## Primary metabolites in sweet basil leaves (Ocimum basilicum)

Store-bought sweet basil was rinsed, chopped, freeze-dried and ground, and the powder was analysed for primary metabolites by gas chromatography–time-of-flight mass spectrometry after derivatization. Basil leaves are rich in caffeic acid derivatives such as rosmarinic acid, which come from the shikimate and phenylpropanoid pathways.

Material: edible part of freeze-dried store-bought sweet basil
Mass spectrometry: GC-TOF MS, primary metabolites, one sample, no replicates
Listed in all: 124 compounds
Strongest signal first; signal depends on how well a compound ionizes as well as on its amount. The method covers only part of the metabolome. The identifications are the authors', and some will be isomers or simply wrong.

Citric acid
Malic acid
Tartaric acid
Shikimic acid
Alanine
2-Oxoglutaric acid
Ethanolamine
Phosphate
Caffeic acid
Fructose
Fumaric acid
4-Aminobutyric acid
Glycerol 3-galactoside
Glycerol
Galactinol
Glyceric acid
Palmitic acid
Serine
beta-Sitosterol
Pyruvic acid
Threonic acid
Raffinose
Succinic acid
Isoleucine
Leucine
Ribose
Valine
Ornithine
Isocitric acid
Maleic acid
2-Pyrrolidinone
Dehydroascorbic acid
Linolenic acid
Fucose
6-Deoxyglucose
Glucose 1-phosphate
Mannonic acid
N-Acetylmannosamine
Trehalose
Cellobiose
Threonine
Adenosine
Maltose
Tryptophan
Arachidic acid
Itaconic acid
Pipecolic acid
Xylitol
Glycine
Heptadecanoic acid
Melibiose
Citramalic acid
alpha-Tocopherol
Glycerol 3-phosphate
UDP-glucuronic acid
2-Isopropylmalic acid
2-Ketoisocaproic acid
Aconitic acid
Linoleic acid
Arabitol
Pyrophosphate
2-Hydroxyglutaric acid
Lyxitol
Glucose 6-phosphate
MG 16:0
Pseudouridine
Levoglucosan
Nicotinic acid
Methionine
2-Deoxyerythritol
Urea
Pentitol
Phenylpyruvic acid
Squalene
Dihydroxyacetone
Ferulic acid
Erythrono-1,4-lactone
Mannosylglycerate
Nicotinamide
MG 18:0
Fructose 6-phosphate
Myristic acid
Maltotriose
Gluconic acid
beta-Alanine
Linoleic acid methyl ester
Octadecanol
O-Acetylserine
2-Aminoadipic acid
Panose
Gentiobiose
1,6-Anhydro-D-galactose
Uracil
Glycerol 2-phosphate
Guanidinosuccinic acid
N6,N6,N6-Trimethyllysine
Stigmasterol
Phosphoethanolamine
4-Hydroxybenzoic acid
Mucic acid
Hydroquinone
Guanine
Ribonic acid
Trisaccharide
Dihydroxymalonic acid
Salicylic acid
Inositol 4-phosphate
2,5-Dihydroxypyrazine
Erythrose
Palmitoleic acid
5'-Methylthioadenosine
2,3-Dihydroxybutanoic acid
Cinnamic acid
Glutamyl-valine
Phenylethylamine
Malonic acid
Spermidine
Ribulose 5-phosphate
Uric acid
Methylmaleic acid
Coniferin
Arbutin
Hexacosanoic acid
Melezitose

Citric, malic and tartaric acids lead the list, and caffeic and shikimic acids point to the shikimate and phenylpropanoid pathways that supply basil's rosmarinic acid.